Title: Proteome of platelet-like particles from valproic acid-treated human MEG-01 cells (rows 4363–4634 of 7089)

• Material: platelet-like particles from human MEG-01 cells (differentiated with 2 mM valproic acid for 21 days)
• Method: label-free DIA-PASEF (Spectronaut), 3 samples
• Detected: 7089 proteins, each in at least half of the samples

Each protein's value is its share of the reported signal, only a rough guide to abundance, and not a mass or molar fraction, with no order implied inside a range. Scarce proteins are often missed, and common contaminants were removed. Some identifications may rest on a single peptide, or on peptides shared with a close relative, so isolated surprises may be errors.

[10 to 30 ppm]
ABHD6 (Monoacylglycerol lipase ABHD6) [Q9BV23]; ABRAXAS2 (BRISC complex subunit Abraxas 2) [Q15018]; ACOT11 (Acyl-coenzyme A thioesterase 11) [Q8WXI4]; ADAM9 (Disintegrin and metalloproteinase domain-containing protein 9) [Q13443]; ADGRE5 (Adhesion G protein-coupled receptor E5) [P48960]; ANAPC2 (Anaphase-promoting complex subunit 2) [Q9UJX6]; ANKS1A (Ankyrin repeat and SAM domain-containing protein 1A) [Q92625]; APIP (Methylthioribulose-1-phosphate dehydratase) [Q96GX9]; APLP2 (Amyloid beta precursor like protein 2) [Q06481]; APOL1 (Apolipoprotein L1) [O14791]; ARFGAP2 (ADP-ribosylation factor GTPase-activating protein 2) [Q8N6H7]; ARHGAP6 (Rho GTPase-activating protein 6) [O43182]; ASCC1 (Activating signal cointegrator 1 complex subunit 1) [Q8N9N2]; ATPAF1 (ATP synthase mitochondrial F1 complex assembly factor 1) [Q5TC12]; AURKAIP1 (Small ribosomal subunit protein mS38) [Q9NWT8]; BCL2L11 (Bcl-2-like protein 11) [O43521]; BLTP2 (Bridge-like lipid transfer protein family member 2) [Q14667]; BNIP1 (Vesicle transport protein SEC20) [Q12981]; BRAP (BRCA1-associated protein) [Q7Z569]; BRK1 (Protein BRICK1) [Q8WUW1]; CALHM5 (Calcium homeostasis modulator protein 5) [Q8N5C1]; CASP6 (Caspase-6) [P55212]; CASP9 (Caspase-9) [P55211]; CAV2 (Caveolin-2) [P51636]; CBX1 (Chromobox protein homolog 1) [P83916]; CCDC28A (Coiled-coil domain-containing protein 28A) [Q8IWP9].
CCNB2 (G2/mitotic-specific cyclin-B2) [O95067]; CCNH (Cyclin-H) [P51946]; CCNYL1 (Cyclin-Y-like protein 1) [Q8N7R7]; CD14 (Monocyte differentiation antigen CD14) [P08571]; CDK12 (Cyclin-dependent kinase 12) [Q9NYV4]; CDKAL1 (Threonylcarbamoyladenosine tRNA methylthiotransferase) [Q5VV42]; CEBPZOS (Protein CEBPZOS) [A8MTT3]; CENPV (Centromere protein V) [Q7Z7K6]; CEP76 (Centrosomal protein of 76 kDa) [Q8TAP6]; CFI (Complement factor I) [P05156]; CHURC1 (Protein Churchill) [Q8WUH1]; CLSTN3 (Calsyntenin-3) [Q9BQT9]; CMPK2 (UMP-CMP kinase 2, mitochondrial) [Q5EBM0]; COG2 (Conserved oligomeric Golgi complex subunit 2) [Q14746]; COMMD3 (COMM domain-containing protein 3) [Q9UBI1]; COMMD8 (COMM domain-containing protein 8) [Q9NX08]; COX11 (Cytochrome c oxidase assembly protein COX11, mitochondrial) [Q9Y6N1]; CPSF2 (Cleavage and polyadenylation specificity factor subunit 2) [Q9P2I0]; CRABP1 (Cellular retinoic acid-binding protein 1) [P29762]; CTDSPL2 (CTD small phosphatase-like protein 2) [Q05D32]; CXCL8 (Interleukin-8) [P10145]; DENND4A (C-myc promoter-binding protein) [Q7Z401]; DENND4C (DENN domain-containing protein 4C) [Q5VZ89]; DHRS13 (Dehydrogenase/reductase SDR family member 13) [Q6UX07]; DLGAP4 (Disks large-associated protein 4) [Q9Y2H0]; DNASE1 (Deoxyribonuclease-1) [P24855].
DNASE1L1 (Deoxyribonuclease-1-like 1) [P49184]; DPH2 (2-(3-amino-3-carboxypropyl)histidine synthase subunit 2) [Q9BQC3]; DTX3L (E3 ubiquitin-protein ligase DTX3L) [Q8TDB6]; DYM (Dymeclin) [Q7RTS9]; DYNLRB1 (Dynein light chain roadblock-type 1) [Q9NP97]; EFEMP1 (EGF-containing fibulin-like extracellular matrix protein 1) [Q12805]; EI24 (Etoposide-induced protein 2.4 homolog) [O14681]; EIF4G3 (Eukaryotic translation initiation factor 4 gamma 3) [O43432]; ELOA (Elongin-A) [Q14241]; ELP1 (Elongator complex protein 1) [O95163]; ELP2 (Elongator complex protein 2) [Q6IA86]; EMP3 (Epithelial membrane protein 3) [P54852]; EPHX2 (Bifunctional epoxide hydrolase 2) [P34913]; ETV6 (Transcription factor ETV6) [P41212]; FDX2 (Ferredoxin-2, mitochondrial) [Q6P4F2]; FIP1L1 (Pre-mRNA 3'-end-processing factor FIP1) [Q6UN15]; FKBP15 (FK506-binding protein 15) [Q5T1M5]; FLYWCH2 (FLYWCH family member 2) [Q96CP2]; FUCA2 (Plasma alpha-L-fucosidase) [Q9BTY2]; G3BP1 (Ras GTPase-activating protein-binding protein 1) [Q13283]; GAK (Cyclin-G-associated kinase) [O14976]; GALC (Galactocerebrosidase) [P54803]; GAN (Gigaxonin) [Q9H2C0]; GATAD2A (Transcriptional repressor p66-alpha) [Q86YP4]; GCAT (2-amino-3-ketobutyrate coenzyme A ligase, mitochondrial) [O75600]; GCSAML (Germinal center-associated signaling and motility-like protein) [Q5JQS6].
GEMIN8 (Gem-associated protein 8) [Q9NWZ8]; GGA1 (ADP-ribosylation factor-binding protein GGA1) [Q9UJY5]; GLUD2 (Glutamate dehydrogenase 2, mitochondrial) [P49448]; GOLGA3 (Golgin subfamily A member 3) [Q08378]; GPAT3 (Glycerol-3-phosphate acyltransferase 3) [Q53EU6]; GPR107 (Protein GPR107) [Q5VW38]; GPR82 (Probable G-protein coupled receptor 82) [Q96P67]; GRAMD1A (Protein Aster-A) [Q96CP6]; GTF2H3 (General transcription factor IIH subunit 3) [Q13889]; GTF3C5 (General transcription factor 3C polypeptide 5) [Q9Y5Q8]; HAL (Histidine ammonia-lyase) [P42357]; HAVCR2 (Hepatitis A virus cellular receptor 2) [Q8TDQ0]; HDHD2 (Haloacid dehalogenase-like hydrolase domain-containing protein 2) [Q9H0R4]; HDHD5 (Haloacid dehalogenase-like hydrolase domain-containing 5) [Q9BXW7]; HINT3 (Adenosine 5'-monophosphoramidase HINT3) [Q9NQE9]; HIRA (Protein HIRA) [P54198]; IDS (Iduronate 2-sulfatase) [P22304]; IFIT1 (Antiviral innate immune response effector IFIT1) [P09914]; IFIT3 (Interferon-induced protein with tetratricopeptide repeats 3) [O14879]; IFIT5 (Interferon-induced protein with tetratricopeptide repeats 5) [Q13325]; IFT25 (Intraflagellar transport protein 25 homolog) [Q9Y547]; IKZF1 (DNA-binding protein Ikaros) [Q13422]; INAFM2 (Putative transmembrane protein INAFM2) [P0DMQ5]; INF2 (Inverted formin-2) [Q27J81]; INTS11 (Integrator complex subunit 11) [Q5TA45]; INTS5 (Integrator complex subunit 5) [Q6P9B9].
ISCA1 (Iron-sulfur cluster assembly 1 homolog, mitochondrial) [Q9BUE6]; ISG20L2 (Interferon-stimulated 20 kDa exonuclease-like 2) [Q9H9L3]; ITFG1 (T-cell immunomodulatory protein) [Q8TB96]; ITSN1 (Intersectin-1) [Q15811]; KCNN4 (Intermediate conductance calcium-activated potassium channel protein 4) [O15554]; KIFBP (KIF-binding protein) [Q96EK5]; KLHL18 (Kelch-like protein 18) [O94889]; KLHL9 (Kelch-like protein 9) [Q9P2J3]; KRAS (GTPase KRas) [P01116]; LAMTOR4 (Ragulator complex protein LAMTOR4) [Q0VGL1]; LANCL2 (LanC-like protein 2) [Q9NS86]; LDAF1 (Lipid droplet assembly factor 1) [Q96B96]; LEMD2 (LEM domain-containing protein 2) [Q8NC56]; LEPR (Leptin receptor) [P48357]; LEPROT (Leptin receptor gene-related protein) [O15243]; LIG4 (DNA ligase 4) [P49917]; LIMD1 (LIM domain-containing protein 1) [Q9UGP4]; LPIN1 (Phosphatidate phosphatase LPIN1) [Q14693]; LRRC8D (Volume-regulated anion channel subunit LRRC8D) [Q7L1W4]; LRRFIP2 (Leucine-rich repeat flightless-interacting protein 2) [Q9Y608]; LY75 (Lymphocyte antigen 75) [O60449]; LYRM4 (LYR motif-containing protein 4) [Q9HD34]; MACROH2A2 (Core histone macro-H2A.2) [Q9P0M6]; MAEA (E3 ubiquitin-protein transferase MAEA) [Q7L5Y9]; MAGEB2 (Melanoma-associated antigen B2) [O15479]; MALT1 (Mucosa-associated lymphoid tissue lymphoma translocation protein 1) [Q9UDY8].
MAP3K5 (Mitogen-activated protein kinase kinase kinase 5) [Q99683]; MAPKAP1 (Target of rapamycin complex 2 subunit MAPKAP1) [Q9BPZ7]; MAPRE3 (Microtubule-associated protein RP/EB family member 3) [Q9UPY8]; MAST1 (Microtubule-associated serine/threonine-protein kinase 1) [Q9Y2H9]; MCAM (Cell surface glycoprotein MUC18) [P43121]; MCMBP (Mini-chromosome maintenance complex-binding protein) [Q9BTE3]; MED1 (Mediator of RNA polymerase II transcription subunit 1) [Q15648]; MED17 (Mediator of RNA polymerase II transcription subunit 17) [Q9NVC6]; MED8 (Mediator of RNA polymerase II transcription subunit 8) [Q96G25]; MEN1 (Menin) [O00255]; METTL2B (tRNA N(3)-cytidine methyltransferase METTL2B) [Q6P1Q9]; MFF (Mitochondrial fission factor) [Q9GZY8]; MFSD1 (Lysosomal dipeptide transporter MFSD1) [Q9H3U5]; MFSD10 (Major facilitator superfamily domain-containing protein 10) [Q14728]; MGRN1 (E3 ubiquitin-protein ligase MGRN1) [O60291]; MINK1 (Misshapen-like kinase 1) [Q8N4C8]; MPIG6B (Megakaryocyte and platelet inhibitory receptor G6b) [O95866]; MRPL18 (Large ribosomal subunit protein uL18m) [Q9H0U6]; MRPL54 (Large ribosomal subunit protein mL54) [Q6P161]; MRPL55 (Large ribosomal subunit protein mL55) [Q7Z7F7]; MSMO1 (Methylsterol monooxygenase 1) [Q15800]; MTIF3 (Translation initiation factor IF-3, mitochondrial) [Q9H2K0]; MTMR1 (Phosphatidylinositol-3-phosphate phosphatase MTMR1) [Q13613]; MTMR12 (Myotubularin-related protein 12) [Q9C0I1]; MUL1 (Mitochondrial ubiquitin ligase activator of NFKB 1) [Q969V5]; MVD (Diphosphomevalonate decarboxylase) [P53602].
NAAA (N-acylethanolamine-hydrolyzing acid amidase) [Q02083]; NAP1L5 (Nucleosome assembly protein 1-like 5) [Q96NT1]; NCBP2AS2 (Protein NCBP2AS2) [Q69YL0]; NDUFAF1 (Complex I intermediate-associated protein 30, mitochondrial) [Q9Y375]; NDUFAF6 (NADH dehydrogenase (ubiquinone) complex I, assembly factor 6) [Q330K2]; NEDD4 (E3 ubiquitin-protein ligase NEDD4) [P46934]; NEO1 (Neogenin) [Q92859]; NLE1 (Notchless protein homolog 1) [Q9NVX2]; NMNAT3 (Nicotinamide/nicotinic acid mononucleotide adenylyltransferase 3) [Q96T66]; NOP16 (Nucleolar protein 16) [Q9Y3C1]; NOTCH3 (Neurogenic locus notch homolog protein 3) [Q9UM47]; NUDT9 (ADP-ribose pyrophosphatase, mitochondrial) [Q9BW91]; OSTM1 (Osteopetrosis-associated transmembrane protein 1) [Q86WC4]; PAK1 (Serine/threonine-protein kinase PAK 1) [Q13153]; PARP9 (Protein mono-ADP-ribosyltransferase PARP9) [Q8IXQ6]; PAXBP1 (PAX3- and PAX7-binding protein 1) [Q9Y5B6]; PCNT (Pericentrin) [O95613]; PDAP1 (28 kDa heat- and acid-stable phosphoprotein) [Q13442]; PDE4A (3',5'-cyclic-AMP phosphodiesterase 4A) [P27815]; PEA15 (Astrocytic phosphoprotein PEA-15) [Q15121]; PFKFB1 (6-phosphofructo-2-kinase/fructose-2,6-bisphosphatase 1) [P16118]; PHACTR1 (Phosphatase and actin regulator 1) [Q9C0D0]; PHF6 (PHD finger protein 6) [Q8IWS0]; PHKA2 (Phosphorylase b kinase regulatory subunit alpha, liver isoform) [P46019]; PHPT1 (14 kDa phosphohistidine phosphatase) [Q9NRX4]; PI4KB (Phosphatidylinositol 4-kinase beta) [Q9UBF8].
PIGG (GPI ethanolamine phosphate transferase 2, catalytic subunit) [Q5H8A4]; PLXNA1 (Plexin-A1) [Q9UIW2]; POLG (DNA polymerase subunit gamma-1) [P54098]; POLR3C (DNA-directed RNA polymerase III subunit RPC3) [Q9BUI4]; POMT1 (Protein O-mannosyl-transferase 1) [Q9Y6A1]; PPCS (Phosphopantothenate--cysteine ligase) [Q9HAB8]; PPIE (Peptidyl-prolyl cis-trans isomerase E) [Q9UNP9]; PPP1R14A (Protein phosphatase 1 regulatory subunit 14A) [Q96A00]; PPP1R8 (Nuclear inhibitor of protein phosphatase 1) [Q12972]; PREX1 (Phosphatidylinositol 3,4,5-trisphosphate-dependent Rac exchanger 1 protein) [Q8TCU6]; PRKCH (Protein kinase C eta type) [P24723]; PRUNE2 (Protein prune homolog 2) [Q8WUY3]; PTDSS2 (Phosphatidylserine synthase 2) [Q9BVG9]; PTK2B (Protein-tyrosine kinase 2-beta) [Q14289]; PUDP (Pseudouridine-5'-phosphatase) [Q08623]; RAB29 (Ras-related protein Rab-7L1) [O14966]; RALBP1 (RalA-binding protein 1) [Q15311]; RALGAPA1 (Ral GTPase-activating protein subunit alpha-1) [Q6GYQ0]; RANBP3 (Ran-binding protein 3) [Q9H6Z4]; RARS2 (Probable arginine--tRNA ligase, mitochondrial) [Q5T160]; RBBP6 (E3 ubiquitin-protein ligase RBBP6) [Q7Z6E9]; RBM27 (RNA-binding protein 27) [Q9P2N5]; RCOR1 (REST corepressor 1) [Q9UKL0]; REEP4 (Receptor expression-enhancing protein 4) [Q9H6H4]; REPS2 (RalBP1-associated Eps domain-containing protein 2) [Q8NFH8]; RGS6 (Regulator of G-protein signaling 6) [P49758].
RHOF (Rho-related GTP-binding protein RhoF) [Q9HBH0]; RICTOR (Rapamycin-insensitive companion of mTOR) [Q6R327]; RIOK2 (Serine/threonine-protein kinase RIO2) [Q9BVS4]; RIOX2 (Ribosomal oxygenase 2) [Q8IUF8]; RIPK2 (Receptor-interacting serine/threonine-protein kinase 2) [O43353]; RNF14 (E3 ubiquitin-protein ligase RNF14) [Q9UBS8]; RNF20 (E3 ubiquitin-protein ligase BRE1A) [Q5VTR2]; ROMO1 (Reactive oxygen species modulator 1) [P60602]; RPAP1 (RNA polymerase II-associated protein 1) [Q9BWH6]; RPRD1A (Regulation of nuclear pre-mRNA domain-containing protein 1A) [Q96P16]; RYBP (RING1 and YY1-binding protein) [Q8N488]; S100A13 (Protein S100-A13) [Q99584]; S100A16 (Protein S100-A16) [Q96FQ6]; SDC4 (Syndecan-4) [P31431]; SDHAF4 (Succinate dehydrogenase assembly factor 4, mitochondrial) [Q5VUM1]; SDHC (Succinate dehydrogenase cytochrome b560 subunit, mitochondrial) [Q99643]; SEC22A (Vesicle-trafficking protein SEC22a) [Q96IW7]; SERPINI1 (Neuroserpin) [Q99574]; SESN2 (Sestrin-2) [P58004]; SF3B5 (Splicing factor 3B subunit 5) [Q9BWJ5]; SGK3 (Serine/threonine-protein kinase Sgk3) [Q96BR1]; SH3GL2 (Endophilin-A1) [Q99962]; SHBG (Sex hormone-binding globulin) [P04278]; SIGMAR1 (Sigma non-opioid intracellular receptor 1) [Q99720]; SLC12A9 (Solute carrier family 12 member 9) [Q9BXP2]; SLC17A5 (Sialin) [Q9NRA2].
SLC25A15 (Mitochondrial ornithine transporter 1) [Q9Y619]; SLC25A16 (Solute carrier family 25 member 16) [P16260]; SLC44A2 (Choline transporter-like protein 2) [Q8IWA5]; SLTM (SAFB-like transcription modulator) [Q9NWH9]; SMIM1 (Small integral membrane protein 1) [B2RUZ4]; SPG21 (Maspardin) [Q9NZD8]; SPHK2 (Sphingosine kinase 2) [Q9NRA0]; SPRY1 (Protein sprouty homolog 1) [O43609]; ST6GAL1 (Beta-galactoside alpha-2,6-sialyltransferase 1) [P15907]; STRIP2 (Striatin-interacting protein 2) [Q9ULQ0]; SUOX (Sulfite oxidase, mitochondrial) [P51687]; SYP (Synaptophysin) [P08247]; TAF15 (TATA-binding protein-associated factor 2N) [Q92804]; TBC1D23 (TBC1 domain family member 23) [Q9NUY8]; TEX2 (Testis-expressed protein 2) [Q8IWB9]; THNSL1 (Threonine synthase-like 1) [Q8IYQ7]; TMED1 (Transmembrane emp24 domain-containing protein 1) [Q13445]; TMEM263 (Transmembrane protein 263) [Q8WUH6]; TNFAIP8 (Tumor necrosis factor alpha-induced protein 8) [O95379]; TNIK (TRAF2 and NCK-interacting protein kinase) [Q9UKE5]; TOR4A (Torsin-4A) [Q9NXH8]; TRAPPC6B (Trafficking protein particle complex subunit 6B) [Q86SZ2]; TRIM38 (E3 ubiquitin-protein ligase TRIM38) [O00635]; TRIP11 (Thyroid receptor-interacting protein 11) [Q15643]; TRMT2A (tRNA (uracil-5-)-methyltransferase homolog A) [Q8IZ69]; TSPAN15 (Tetraspanin-15) [O95858].
TTI1 (TELO2-interacting protein 1 homolog) [O43156]; TXNDC15 (Thioredoxin domain-containing protein 15) [Q96J42]; UBE2J1 (Ubiquitin-conjugating enzyme E2 J1) [Q9Y385]; UBXN7 (UBX domain-containing protein 7) [O94888]; ULK3 (Serine/threonine-protein kinase ULK3) [Q6PHR2]; UPRT (Uracil phosphoribosyltransferase homolog) [Q96BW1]; URI1 (Unconventional prefoldin RPB5 interactor 1) [O94763]; UTP11 (Probable U3 small nucleolar RNA-associated protein 11) [Q9Y3A2]; WDR48 (WD repeat-containing protein 48) [Q8TAF3]; WDR74 (WD repeat-containing protein 74) [Q6RFH5]; ZMAT2 (Zinc finger matrin-type protein 2) [Q96NC0]; ZNF532 (Zinc finger protein 532) [Q9HCE3].